Eif4a1 (RNA helicase) in Rattus norvegicus

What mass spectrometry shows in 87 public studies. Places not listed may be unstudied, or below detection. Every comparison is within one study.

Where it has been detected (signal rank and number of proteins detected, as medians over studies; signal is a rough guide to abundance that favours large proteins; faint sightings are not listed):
heart primordium  #33 of 7200 (1 study)
oligodendrocyte precursor cells  #33 of 3400 (1 study)
primitive heart tube  #48 of 7100 (1 study)
RCS cells  #52 of 3400 (1 study)
INS-1 cells  #84 of 5000 (1 study)
prostate  #74 of 3900 (1 study)
INS-1E cells  #99 of 6300 (2 studies, 54 to 140)
cultured neuronal cells  #110 of 6300 (1 study)
thymus  #98 of 3800 (1 study)
PC12 cells  #100 of 3700 (2 studies, 61 to 140)
cardiac fibroblasts  #110 of 2800 (1 study)
NR8383 cells  #160 of 6000 (1 study)
astrocytes  #110 of 2200 (2 studies, 56 to 160)
bone marrow mesenchymal stromal cells  #200 of 7300 (1 study)
ovary  #120 of 2400 (1 study)
R28 cells  #170 of 4200 (1 study)
biotube graft  #110 of 1600 (1 study)
cortical neurons  #170 of 3300 (2 studies, 100 to 240)
cardiomyocyte-neuron co-culture  #160 of 2500 (1 study)
testis  #260 of 4400 (2 studies, 150 to 370)
cardiomyocytes  #260 of 4000 (3 studies, 100 to 760)
colon  #190 of 1800 (1 study)
primary hepatocytes  #220 of 2200 (1 study)
skeletal muscle  #300 of 3400 (1 study)
liver  #380 of 3500 (9 studies, middle half 300 to 430)
lung  #560 of 7600 (2 studies, 220 to 900)
kidney  #520 of 6200 (4 studies, 320 to 790)
liver microtissues  #210 of 880 (1 study)
neurointermediate lobe of pituitary  #640 of 7400 (2 studies, 560 to 710)
kidney tubules  #570 of 5900 (1 study)
C6 cells  #210 of 770 (1 study)
heart  #530 of 4300 (8 studies, middle half 430 to 1100)
glomerulus  #650 of 6200 (1 study)
Sertoli cells  #630 of 4400 (1 study)
periodontal ligament  #240 of 600 (1 study)
frontal cortex  #770 of 5800 (2 studies, 720 to 820)
submandibular gland  #750 of 4700 (1 study)
right atrium  #870 of 5700 (1 study)
left atrium  #870 of 5600 (1 study)
spermatids  #760 of 4200 (1 study)
bronchoalveolar lavage fluid  #260 of 470 (1 study)
left ventricle  #920 of 5400 (1 study)
right ventricle  #920 of 5300 (1 study)
trigeminal ganglion  #890 of 4800 (1 study)
spermatocytes  #960 of 4300 (1 study)
atrial cardiomyocytes  #960 of 4400 (1 study)
visual cortex  #670 of 1900 (1 study)
plantaris muscle  #520 of 1100 (1 study)
spinal cord  #1300 of 6700 (2 studies, 500 to 2200)
brain  #980 of 3300 (5 studies, 880 to 1900)
nucleus accumbens  #1300 of 5900 (2 studies, 410 to 2200)
heart left ventricle  #1000 of 3300 (4 studies, 320 to 1800)
hippocampus  #1300 of 4400 (9 studies, middle half 1100 to 1700)
medial amygdala  #1300 of 4500 (1 study)
urine  #930 of 1900 (1 study)
neocortex  #1300 of 3300 (1 study)
cerebral cortex  #1400 of 3900 (1 study)
cerebellar white matter  #2000 of 4900 (1 study)
medial prefrontal cortex  #1900 of 4500 (1 study)
cerebellum molecular layer  #2300 of 5100 (1 study)

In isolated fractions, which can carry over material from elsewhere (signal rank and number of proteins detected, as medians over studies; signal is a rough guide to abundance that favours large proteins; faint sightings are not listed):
INS-1E cells, cytoplasm  #77 of 6800 (1 study)
cultured neuronal cells, culture medium  #230 of 2900 (1 study)
L6 myoblasts, membranes  #350 of 6200 (1 study)
INS-1E cells, membranes  #530 of 9300 (1 study)
spleen, extracellular matrix extract  #120 of 480 (1 study)
cardiomyocytes, membranes and myofilaments  #230 of 1500 (1 study)
INS-1E cells, nucleus  #1200 of 9300 (1 study)
frontal cortex, synaptosomes  #1100 of 6700 (1 study)

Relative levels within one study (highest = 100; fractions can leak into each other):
fractions of INS-1E cells: cytoplasm 100, whole 41, membranes 12, nucleus 7

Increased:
doxorubicin vs saline — hearts of young Sprague-Dawley rats, males and females pooled — 1.5x (n=6)

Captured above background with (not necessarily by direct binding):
catalytically inactive Tent5a M1 pull-down vs uninduced control pull-down — anti-HA pull-downs from rat INS-1E cells — 2.1x (n=4)

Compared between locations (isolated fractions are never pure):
brain vs liver — Rattus norvegicus — 1.9x lower (n=3)
defect callus with scaffold vs contralateral bone, diabetic rats, 21 days — femoral bone tissue of rats — 1.5x lower (n=4)
cytoplasm vs total lysate — Rattus norvegicus INS-1E cells — 1.8x higher (n=3)
membrane fraction vs total lysate — Rattus norvegicus INS-1E cells — 4x lower (n=3)
nucleus vs total lysate — Rattus norvegicus INS-1E cells — 6.1x lower (n=3)